Title: FAM98A – Family with sequence similarity 98 member A in Sus scrofa [F1S408]

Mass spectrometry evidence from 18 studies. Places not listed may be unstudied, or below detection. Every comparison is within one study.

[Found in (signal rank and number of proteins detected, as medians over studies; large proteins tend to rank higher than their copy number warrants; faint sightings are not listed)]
  pituitary gland | rank 950 of 6400 (1 study)
  artery | rank 900 of 2100 (1 study)
  granulosa cells | rank 1300 of 3700 (2 studies)
  cecum | rank 1300 of 3500 (1 study)
  pancreatic ductal organoids | rank 2100 of 8300 (1 study)
  pancreas | rank 1900 of 6500 (2 studies, 1500 to 2300)
  right ventricle | rank 1700 of 5000 (1 study)
  left ventricle | rank 1800 of 5000 (1 study)
  stomach pylorus | rank 1500 of 3000 (1 study)
  liver | rank 2000 of 5600 (1 study)
  skeletal muscle | rank 1500 of 3000 (1 study)
  heart left ventricle | rank 1600 of 3500 (1 study)
  right atrium | rank 1900 of 5200 (1 study)
  left atrium | rank 1900 of 5200 (1 study)
  duodenum | rank 1600 of 3500 (1 study)
  distal colon | rank 1600 of 3200 (1 study)
  proximal colon | rank 1700 of 3500 (1 study)
  anterior pituitary cells | rank 2300 of 6400 (1 study)
  heart | rank 1600 of 2400 (1 study)
  caudate nucleus | rank 2800 of 5100 (1 study)
  lung | rank 3000 of 4600 (1 study)
  lung | rank 3500 of 6100 (1 study)
  longissimus dorsi muscle | rank 3400 of 5100 (1 study)

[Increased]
  longissimus dorsi muscle of small-body Lijiang pigs | 6 months vs 0 months old, small-body Lijiang pigs | 2.4x (n=3)